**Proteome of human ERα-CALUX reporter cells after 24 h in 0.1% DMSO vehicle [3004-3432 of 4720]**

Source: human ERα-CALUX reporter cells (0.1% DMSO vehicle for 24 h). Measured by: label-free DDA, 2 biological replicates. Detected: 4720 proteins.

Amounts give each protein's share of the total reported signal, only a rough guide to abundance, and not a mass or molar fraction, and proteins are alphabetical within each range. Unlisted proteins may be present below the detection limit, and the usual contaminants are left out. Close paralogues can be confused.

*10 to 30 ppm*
- ADA – Adenosine deaminase
- AGL – Glycogen debranching enzyme
- ARID4B – AT-rich interactive domain-containing protein 4B
- ATE1 – Arginyl-tRNA--protein transferase 1
- BCKDHA – 2-oxoisovalerate dehydrogenase subunit alpha, mitochondrial
- BRCC3 – Lys-63-specific deubiquitinase BRCC36
- C8orf88 – Uncharacterized protein C8orf88
- C9orf78 – Splicing factor C9orf78
- CASP3 – Caspase-3
- CCDC102A – Coiled-coil domain-containing protein 102A
- CHMP1A – Charged multivesicular body protein 1a
- CMTM6 – CKLF-like MARVEL transmembrane domain-containing protein 6
- CPPED1 – Serine/threonine-protein phosphatase CPPED1
- DHCR24 – Delta(24)-sterol reductase
- DLGAP4 – Disks large-associated protein 4
- DOCK10 – Dedicator of cytokinesis protein 10
- ELP3 – Elongator complex protein 3
- ENOPH1 – Enolase-phosphatase E1
- ESYT2 – Extended synaptotagmin-2
- FAM136A – Protein FAM136A
- FLAD1 – FAD synthase
- GIT1 – ARF GTPase-activating protein GIT1
- GLA – Alpha-galactosidase A
- GLRX – Glutaredoxin-1
- GNE – Bifunctional UDP-N-acetylglucosamine 2-epimerase/N-acetylmannosamine kinase
- GOLPH3 – Golgi phosphoprotein 3
- HARS2 – Histidine--tRNA ligase, mitochondrial
- HDDC3 – Guanosine-3',5'-bis(diphosphate) 3'-pyrophosphohydrolase MESH1
- HK2 – Hexokinase-2
- HSF1 – Heat shock factor protein 1
- INCENP – Inner centromere protein
- ITGA5 – Integrin alpha-5
- KCTD5 – BTB/POZ domain-containing protein KCTD5
- LMAN2L – VIP36-like protein
- LSM14A – Protein LSM14 homolog A
- MCCC2 – Methylcrotonoyl-CoA carboxylase beta chain, mitochondrial
- MDN1 – Midasin
- MGA – MAX gene-associated protein
- MORC2 – ATPase MORC2
- MTCH1 – Mitochondrial carrier homolog 1
- NDRG2 – Protein NDRG2
- NECAP2 – Adaptin ear-binding coat-associated protein 2
- NUBP2 – Cytosolic Fe-S cluster assembly factor NUBP2
- NVL – Nuclear valosin-containing protein-like
- PNKD – Probable thioesterase PNKD
- POLR1D – DNA-directed RNA polymerases I and III subunit RPAC2
- POP7 – Ribonuclease P protein subunit p20
- PRC1 – Protein regulator of cytokinesis 1
- PSMG2 – Proteasome assembly chaperone 2
- PUM2 – Pumilio homolog 2
- PURA – Transcriptional activator protein Pur-alpha
- RPL37A – Large ribosomal subunit protein eL43
- RSL24D1 – Probable ribosome biogenesis protein RLP24
- SCAF4 – SR-related and CTD-associated factor 4
- SCAF8 – SR-related and CTD-associated factor 8
- SCAMP4 – Secretory carrier-associated membrane protein 4
- SERPINB6 – Serpin B6
- SNX12 – Sorting nexin-12
- SP1 – Transcription factor Sp1
- STK38 – Serine/threonine-protein kinase 38
- STRIP1 – Striatin-interacting protein 1
- TIMM13 – Mitochondrial import inner membrane translocase subunit Tim13
- TP53RK – EKC/KEOPS complex subunit TP53RK
- UACA – Uveal autoantigen with coiled-coil domains and ankyrin repeats
- UCHL5 – Ubiquitin carboxyl-terminal hydrolase isozyme L5
- UPF2 – Regulator of nonsense transcripts 2
- UTP25 – U3 small nucleolar RNA-associated protein 25 homolog
- ZNF384 – Zinc finger protein 384

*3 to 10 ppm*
- AAAS – Aladin
- ACBD5 – Acyl-CoA-binding domain-containing protein 5
- AFF4 – AF4/FMR2 family member 4
- AGO2 – Protein argonaute-2
- AGRN – Agrin
- AKAP13 – A-kinase anchor protein 13
- AKAP9 – A-kinase anchor protein 9
- ALG9 – Alpha-1,2-mannosyltransferase ALG9
- ANO6 – Anoctamin-6
- ARAP1 – Arf-GAP with Rho-GAP domain, ANK repeat and PH domain-containing protein 1
- ARFIP1 – Arfaptin-1
- ARHGAP29 – Rho GTPase-activating protein 29
- ARHGAP5 – Rho GTPase-activating protein 5
- ARK2N – Protein ARK2N
- ARL1 – ADP-ribosylation factor-like protein 1
- ARL2BP – ADP-ribosylation factor-like protein 2-binding protein
- ARSA – Arylsulfatase A
- ASCC3 – Activating signal cointegrator 1 complex subunit 3
- ATP2C1 – Calcium-transporting ATPase type 2C member 1
- ATP5MF – ATP synthase F(0) complex subunit f, mitochondrial
- ATP6V0D1 – V-type proton ATPase subunit d 1
- AXL – Tyrosine-protein kinase receptor UFO
- BABAM1 – BRISC and BRCA1-A complex member 1
- BAD – Bcl2-associated agonist of cell death
- BAIAP2L1 – BAR/IMD domain-containing adapter protein 2-like 1
- BCAR1 – Breast cancer anti-estrogen resistance protein 1
- BCL2L13 – Bcl-2-like protein 13
- BCL9 – B-cell CLL/lymphoma 9 protein
- BCOR – BCL-6 corepressor
- BMPR2 – Bone morphogenetic protein receptor type-2
- BSDC1 – BSD domain-containing protein 1
- C11orf68 – UPF0696 protein C11orf68
- C1GALT1 – Glycoprotein-N-acetylgalactosamine 3-beta-galactosyltransferase 1
- C1orf198 – Uncharacterized protein C1orf198
- CA13 – Carbonic anhydrase 13
- CABIN1 – Calcineurin-binding protein cabin-1
- CACNA2D1 – Voltage-dependent calcium channel subunit alpha-2/delta-1
- CANT1 – Soluble calcium-activated nucleotidase 1
- CARM1 – Histone-arginine methyltransferase CARM1
- CASP8 – Caspase-8
- CBS – Cystathionine beta-synthase
- CC2D1A – Coiled-coil and C2 domain-containing protein 1A
- CCDC12 – Coiled-coil domain-containing protein 12
- CCNK – Cyclin-K
- CCZ1B/CCZ1 – Vacuolar fusion protein CCZ1 homolog B
- CDC16 – Cell division cycle protein 16 homolog
- CDC42BPA – Serine/threonine-protein kinase MRCK alpha
- CDH13 – Cadherin-13
- CDK4 – Cyclin-dependent kinase 4
- CEMIP2 – Cell surface hyaluronidase CEMIP2
- CENPB – Major centromere autoantigen B
- CFAP298 – Cilia- and flagella-associated protein 298
- CGGBP1 – CGG triplet repeat-binding protein 1
- CGN – Cingulin
- CHAC2 – Glutathione-specific gamma-glutamylcyclotransferase 2
- CHD3 – Chromodomain-helicase-DNA-binding protein 3
- CHMP2B – Charged multivesicular body protein 2b
- CHMP3 – Charged multivesicular body protein 3
- CHTF18 – Chromosome transmission fidelity protein 18 homolog
- CKAP2L – Cytoskeleton-associated protein 2-like
- CLASRP – CLK4-associating serine/arginine rich protein
- CLPTM1L – Lipid scramblase CLPTM1L
- CNOT3 – CCR4-NOT transcription complex subunit 3
- COMMD8 – COMM domain-containing protein 8
- CPT2 – Carnitine O-palmitoyltransferase 2, mitochondrial
- CRABP2 – Cellular retinoic acid-binding protein 2
- CSNK1D/CSNK1E – Casein kinase I isoform delta
- CUTA – Protein CutA
- DAPK3 – Death-associated protein kinase 3
- DCBLD2 – Discoidin, CUB and LCCL domain-containing protein 2
- DCP1A – mRNA-decapping enzyme 1A
- DDI2 – Protein DDI1 homolog 2
- DIP2B – Disco-interacting protein 2 homolog B
- DNAAF5 – Dynein axonemal assembly factor 5
- DNAJB6 – DnaJ homolog subfamily B member 6
- DNAJC11 – DnaJ homolog subfamily C member 11
- DNMT3A – DNA (cytosine-5)-methyltransferase 3A
- DOCK5 – Dedicator of cytokinesis protein 5
- DPP9 – Dipeptidyl peptidase 9
- DPY30 – Protein dpy-30 homolog
- DRG2 – Developmentally-regulated GTP-binding protein 2
- DTX3L – E3 ubiquitin-protein ligase DTX3L
- EHMT2 – Histone-lysine N-methyltransferase EHMT2
- ELP2 – Elongator complex protein 2
- EMC3 – ER membrane protein complex subunit 3
- EMSY – BRCA2-interacting transcriptional repressor EMSY
- EP400 – E1A-binding protein p400
- EPB41 – Protein 4.1
- EPHB2 – Ephrin type-B receptor 2
- EPS8 – Epidermal growth factor receptor kinase substrate 8
- EXOSC7 – Exosome complex component RRP42
- EXOSC8 – Exosome complex component RRP43
- FADS1 – Acyl-CoA (8-3)-desaturase
- FAHD1 – Oxaloacetate tautomerase FAHD1, mitochondrial
- FAM107B – Protein FAM107B
- FAM111A – Serine protease FAM111A
- FAM111B – Serine protease FAM111B
- FAM114A2 – Protein FAM114A2
- FAM184B – Protein FAM184B
- FARP1 – FERM, ARHGEF and pleckstrin domain-containing protein 1
- FAS – Tumor necrosis factor receptor superfamily member 6
- FN3KRP – Ketosamine-3-kinase
- FNDC3B – Fibronectin type III domain-containing protein 3B
- FRG1 – Protein FRG1
- GABARAPL2 – Gamma-aminobutyric acid receptor-associated protein-like 2
- GADD45GIP1 – Large ribosomal subunit protein mL64
- GALNT7 – N-acetylgalactosaminyltransferase 7
- GAP43 – Neuromodulin
- GCSH – Glycine cleavage system H protein, mitochondrial
- GDAP1 – Ganglioside-induced differentiation-associated protein 1
- GET4 – Golgi to ER traffic protein 4 homolog
- GGA1 – ADP-ribosylation factor-binding protein GGA1
- GGCX – Vitamin K-dependent gamma-carboxylase
- GOSR2 – Golgi SNAP receptor complex member 2
- GPATCH8 – G patch domain-containing protein 8
- GPRASP2 – G-protein coupled receptor-associated sorting protein 2
- GPRIN1 – G protein-regulated inducer of neurite outgrowth 1
- GSDME – Gasdermin-E
- GSPT2 – Eukaryotic peptide chain release factor GTP-binding subunit ERF3B
- GSTZ1 – Maleylacetoacetate isomerase
- GTF2B – Transcription initiation factor IIB
- GTF2H4 – General transcription factor IIH subunit 4
- GUK1 – Guanylate kinase
- GYG1 – Glycogenin-1
- HAX1 – HCLS1-associated protein X-1
- HDAC6 – Protein deacetylase HDAC6
- HDAC7 – Histone deacetylase 7
- HERC1 – Probable E3 ubiquitin-protein ligase HERC1
- HIKESHI – Protein Hikeshi
- HLA-C – HLA class I histocompatibility antigen, C alpha chain
- HLTF – Helicase-like transcription factor
- HSPBP1 – Hsp70-binding protein 1
- IER3IP1 – Immediate early response 3-interacting protein 1
- IPO11 – Importin-11
- IPO8 – Importin-8
- IRF2BP1 – Interferon regulatory factor 2-binding protein 1
- ISOC2 – Isochorismatase domain-containing protein 2
- ITGA6 – Integrin alpha-6
- ITSN1 – Intersectin-1
- JAM3 – Junctional adhesion molecule C
- KIF22 – Kinesin-like protein KIF22
- KIF3B – Kinesin-like protein KIF3B
- KIFAP3 – Kinesin-associated protein 3
- KIN – DNA/RNA-binding protein KIN17
- KPNA1 – Importin subunit alpha-5
- KRAS – GTPase KRas
- LAMC2 – Laminin subunit gamma-2
- LARS2 – Leucine--tRNA ligase, mitochondrial
- LNPK – Endoplasmic reticulum junction formation protein lunapark
- LPCAT3 – Lysophospholipid acyltransferase 5
- LRRC1 – Leucine-rich repeat-containing protein 1
- LRRC20 – Leucine-rich repeat-containing protein 20
- LSR – Lipolysis-stimulated lipoprotein receptor
- LTV1 – Protein LTV1 homolog
- LYPLA2 – Acyl-protein thioesterase 2
- LZIC – Protein LZIC
- LZTFL1 – Leucine zipper transcription factor-like protein 1
- MAD2L1 – Mitotic spindle assembly checkpoint protein MAD2A
- MAN1A1 – Mannosyl-oligosaccharide 1,2-alpha-mannosidase IA
- MAP2K4 – Dual specificity mitogen-activated protein kinase kinase 4
- MAP3K2 – Mitogen-activated protein kinase kinase kinase 2
- MAP4K5 – Mitogen-activated protein kinase kinase kinase kinase 5
- MARK2 – Serine/threonine-protein kinase MARK2
- MAVS – Mitochondrial antiviral-signaling protein
- MBD3 – Methyl-CpG-binding domain protein 3
- MBLAC2 – Acyl-coenzyme A thioesterase MBLAC2
- MCCC1 – Methylcrotonoyl-CoA carboxylase subunit alpha, mitochondrial
- MCM3AP – Germinal-center associated nuclear protein
- MEAK7 – MTOR-associated protein MEAK7
- MED1 – Mediator of RNA polymerase II transcription subunit 1
- MED14 – Mediator of RNA polymerase II transcription subunit 14
- MED15 – Mediator of RNA polymerase II transcription subunit 15
- MEN1 – Menin
- METTL15 – 12S rRNA N(4)-cytidine methyltransferase METTL15
- MFN1 – Mitofusin-1
- MGAT1 – Alpha-1,3-mannosyl-glycoprotein 2-beta-N-acetylglucosaminyltransferase
- MIA2 – Melanoma inhibitory activity protein 2
- MICU1 – Calcium uptake protein 1, mitochondrial
- MICU2 – Calcium uptake protein 2, mitochondrial
- MIER1 – Mesoderm induction early response protein 1
- MMS19 – MMS19 nucleotide excision repair protein homolog
- MOCS2 – Molybdopterin synthase sulfur carrier subunit
- MON2 – Protein MON2 homolog
- MRGBP – MRG/MORF4L-binding protein
- MRPL10 – Large ribosomal subunit protein uL10m
- MRPL40 – Large ribosomal subunit protein mL40
- MRPL41 – Large ribosomal subunit protein mL41
- MRPL44 – Large ribosomal subunit protein mL44
- MRPL9 – Large ribosomal subunit protein bL9m
- MRPS18A – Large ribosomal subunit protein mL66
- MTHFS – 5-formyltetrahydrofolate cyclo-ligase
- MTIF2 – Translation initiation factor IF-2, mitochondrial
- MVD – Diphosphomevalonate decarboxylase
- MYCBP – c-Myc-binding protein
- MYL9 – Myosin regulatory light polypeptide 9
- NADK2 – NAD kinase 2, mitochondrial
- NARS2 – Asparaginyl-tRNA synthetase
- NAV3 – Neuron navigator 3
- NBAS – NBAS subunit of NRZ tethering complex
- NCBP3 – Nuclear cap-binding protein subunit 3
- NCDN – Neurochondrin
- NCOA5 – Nuclear receptor coactivator 5
- NDUFAF4 – NADH dehydrogenase [ubiquinone] 1 alpha subcomplex assembly factor 4
- NDUFB3 – NADH dehydrogenase [ubiquinone] 1 beta subcomplex subunit 3
- NDUFS5 – NADH dehydrogenase [ubiquinone] iron-sulfur protein 5
- NDUFS7 – NADH dehydrogenase [ubiquinone] iron-sulfur protein 7, mitochondrial
- NFKB1 – Nuclear factor NF-kappa-B p105 subunit
- NFXL1 – NF-X1-type zinc finger protein NFXL1
- NLRP2 – NACHT, LRR and PYD domains-containing protein 2
- NOVA2 – RNA-binding protein Nova-2
- NSD3 – Histone-lysine N-methyltransferase NSD3
- NSUN5 – 28S rRNA (cytosine-C(5))-methyltransferase
- NT5C2 – Cytosolic purine 5'-nucleotidase
- NTM – Neurotrimin
- NUDCD2 – NudC domain-containing protein 2
- NUDT11/NUDT10 – Diphosphoinositol polyphosphate phosphohydrolase 3-beta
- NUDT16L1 – Tudor-interacting repair regulator protein
- ODR4 – Protein odr-4 homolog
- OGFOD1 – Prolyl 3-hydroxylase OGFOD1
- OPLAH – 5-oxoprolinase
- ORMDL3 – ORM1-like protein 3
- OSBPL10 – Oxysterol-binding protein-related protein 10
- OXR1 – Oxidation resistance protein 1
- PAPOLA/PAPOLB – Poly(A) polymerase alpha
- PCCA – Propionyl-CoA carboxylase alpha chain, mitochondrial
- PDE4DIP – Myomegalin
- PDIA5 – Protein disulfide-isomerase A5
- PDLIM2 – PDZ and LIM domain protein 2
- PDLIM3 – PDZ and LIM domain protein 3
- PDZD11 – PDZ domain-containing protein 11
- PEX11B – Peroxisomal membrane protein 11B
- PGM2L1 – Glucose 1,6-bisphosphate synthase
- PHACTR4 – Phosphatase and actin regulator 4
- PIEZO1 – Piezo-type mechanosensitive ion channel component 1
- PIH1D1 – PIH1 domain-containing protein 1
- PIN1 – Peptidyl-prolyl cis-trans isomerase NIMA-interacting 1
- PIP5K1A – Phosphatidylinositol 4-phosphate 5-kinase type-1 alpha
- PKP2 – Plakophilin-2
- PLD3 – 5'-3' exonuclease PLD3
- PMVK – Phosphomevalonate kinase
- PNKP – Bifunctional polynucleotide phosphatase/kinase
- POLR1B – DNA-directed RNA polymerase I subunit RPA2
- POLR2D – DNA-directed RNA polymerase II subunit RPB4
- POLR2G – DNA-directed RNA polymerase II subunit RPB7
- POLR2L – DNA-directed RNA polymerases I, II, and III subunit RPABC5
- POLR3B – DNA-directed RNA polymerase III subunit RPC2
- POM121C/POM121 – Nuclear envelope pore membrane protein POM 121C
- POMK – Protein O-mannose kinase
- PPM1F – Protein phosphatase 1F
- PPWD1 – Peptidylprolyl isomerase domain and WD repeat-containing protein 1
- PRIM2 – DNA primase large subunit
- PRKACA – cAMP-dependent protein kinase catalytic subunit alpha
- PRPF38B – Pre-mRNA-splicing factor 38B
- PRRC2B – Protein PRRC2B
- PTBP3 – Polypyrimidine tract-binding protein 3
- PTGR1 – Prostaglandin reductase 1
- PTMS – Parathymosin
- PTPN12 – Tyrosine-protein phosphatase non-receptor type 12
- PTPN2 – Tyrosine-protein phosphatase non-receptor type 2
- PTPRF – Receptor-type tyrosine-protein phosphatase F
- PUS7 – Pseudouridylate synthase 7 homolog
- QNG1 – Queuosine 5'-phosphate N-glycosylase/hydrolase
- QPCTL – Glutaminyl-peptide cyclotransferase-like protein
- QRICH1 – Transcriptional regulator QRICH1
- RAB22A – Ras-related protein Rab-22A
- RAB31 – Ras-related protein Rab-31
- RAB5A – Ras-related protein Rab-5A
- RAB5IF – GEL complex subunit OPTI
- RARS2 – Probable arginine--tRNA ligase, mitochondrial
- RB1 – Retinoblastoma-associated protein
- RBM6 – RNA-binding protein 6
- REEP3 – Receptor expression-enhancing protein 3
- RHEB – GTP-binding protein Rheb
- RIN1 – Ras and Rab interactor 1
- RIOX1 – Ribosomal oxygenase 1
- RPAP1 – RNA polymerase II-associated protein 1
- RPRD1A – Regulation of nuclear pre-mRNA domain-containing protein 1A
- RPS6KA4 – Ribosomal protein S6 kinase alpha-4
- RUNX1 – Runt-related transcription factor 1
- RXRA – Retinoic acid receptor RXR-alpha
- RYBP – RING1 and YY1-binding protein
- SAMHD1 – Deoxynucleoside triphosphate triphosphohydrolase SAMHD1
- SAP30BP – SAP30-binding protein
- SCAF1 – Splicing factor, arginine/serine-rich 19
- SDCBP – Syntenin-1
- SETX – Probable helicase senataxin
- SGPP1 – Sphingosine-1-phosphate phosphatase 1
- SH3BP1/BARGIN – SH3 domain-binding protein 1
- SHTN1 – Shootin-1
- SKIC8 – Superkiller complex protein 8
- SLC27A4 – Long-chain fatty acid transport protein 4
- SLC2A3/SLC2A14 – Solute carrier family 2, facilitated glucose transporter member 3
- SLC35B2 – Adenosine 3'-phospho 5'-phosphosulfate transporter 1
- SLC38A2 – Sodium-coupled neutral amino acid symporter 2
- SLC39A10 – Zinc transporter ZIP10
- SLC44A1 – Choline transporter-like protein 1
- SLC7A11 – Cystine/glutamate transporter
- SMARCAD1 – SWI/SNF-related matrix-associated actin-dependent regulator of chromatin subfamily A containing DEAD/H box 1
- SMG1 – Serine/threonine-protein kinase SMG1
- SMN1 – Survival motor neuron protein
- SMPD4 – Sphingomyelin phosphodiesterase 4
- SMYD5 – Protein-lysine N-trimethyltransferase SMYD5
- SOX9/SOX18/SOX17/… – Transcription factor SOX-9
- SP100 – Nuclear autoantigen Sp-100
- SPATA33 – Spermatogenesis-associated protein 33
- SPRYD4 – SPRY domain-containing protein 4
- SPTLC2 – Serine palmitoyltransferase 2
- SPTY2D1 – Protein SPT2 homolog
- SRBD1 – S1 RNA-binding domain-containing protein 1
- SRP19 – Signal recognition particle 19 kDa protein
- SRR – Serine racemase
- STAG1 – Cohesin subunit SA-1
- STBD1 – Starch-binding domain-containing protein 1
- STRN4 – Striatin-4
- STXBP1 – Syntaxin-binding protein 1
- STXBP2 – Syntaxin-binding protein 2
- SUDS3 – Sin3 histone deacetylase corepressor complex component SDS3
- TACC1 – Transforming acidic coiled-coil-containing protein 1
- TAF4 – Transcription initiation factor TFIID subunit 4
- TAOK1 – Serine/threonine-protein kinase TAO1
- TARS2 – Threonine--tRNA ligase, mitochondrial
- TCF20 – Transcription factor 20
- TGFB1 – Transforming growth factor beta-1 proprotein
- THOC2 – THO complex subunit 2
- THOC3 – THO complex subunit 3
- TIMM23/TIMM23B – Mitochondrial import inner membrane translocase subunit Tim23
- TMEM38B – Trimeric intracellular cation channel type B
- TMX4 – Thioredoxin-related transmembrane protein 4
- TOMM7 – Mitochondrial import receptor subunit TOM7 homolog
- TPRKB – EKC/KEOPS complex subunit TPRKB
- TRIM24 – Transcription intermediary factor 1-alpha
- TSC22D1 – TSC22 domain family protein 1
- TSR1 – Pre-rRNA-processing protein TSR1 homolog
- TTC1 – Tetratricopeptide repeat protein 1
- TTC27 – Tetratricopeptide repeat protein 27
- TTF2 – Transcription termination factor 2
- TTI1 – TELO2-interacting protein 1 homolog
- UBE2E2/UBE2E1 – Ubiquitin-conjugating enzyme E2 E2
- UBE2G2 – Ubiquitin-conjugating enzyme E2 G2
- UBE2M – NEDD8-conjugating enzyme Ubc12
- UBL7 – Ubiquitin-like protein 7
- UFC1 – Ubiquitin-fold modifier-conjugating enzyme 1
- UFM1 – Ubiquitin-fold modifier 1
- UNG – Uracil-DNA glycosylase
- UQCC2 – Ubiquinol-cytochrome c reductase complex assembly factor 2
- USP36 – Ubiquitin carboxyl-terminal hydrolase 36
- VAT1L – Synaptic vesicle membrane protein VAT-1 homolog-like
- VMA22 – Vacuolar ATPase assembly protein VMA22
- VPS45 – Vacuolar protein sorting-associated protein 45
- VPS72 – Vacuolar protein sorting-associated protein 72 homolog
- VRK1 – Serine/threonine-protein kinase VRK1
- WARS2 – Tryptophan--tRNA ligase, mitochondrial
- WBP2 – WW domain-binding protein 2
- WDR11 – WD repeat-containing protein 11
- WDR70 – WD repeat-containing protein 70
- WDR89 – WD repeat-containing protein 89
- WWC2 – Protein WWC2
- XPO7 – Exportin-7
- XRCC4 – DNA repair protein XRCC4
- ZDHHC5 – Palmitoyltransferase ZDHHC5
- ZDHHC6 – Palmitoyltransferase ZDHHC6